# Amuc_0593, Phospholipid/glycerol acyltransferase, Akkermansia muciniphila [B2UPF3]

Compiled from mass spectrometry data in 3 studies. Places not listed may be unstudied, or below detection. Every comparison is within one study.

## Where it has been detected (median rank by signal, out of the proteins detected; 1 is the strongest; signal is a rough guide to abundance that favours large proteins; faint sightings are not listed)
* cultured cells — rank 530 of 1100 (2 studies, 450 to 600)

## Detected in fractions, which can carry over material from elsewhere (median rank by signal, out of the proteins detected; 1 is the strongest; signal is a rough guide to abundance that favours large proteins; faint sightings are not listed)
* cultured cells, extracellular vesicles — rank 350 of 1200 (1 study)

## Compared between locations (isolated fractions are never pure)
* extracellular vesicles vs EV-free supernatant [secreted fractions of Akkermansia muciniphila culture medium]: 32-fold higher (n=3)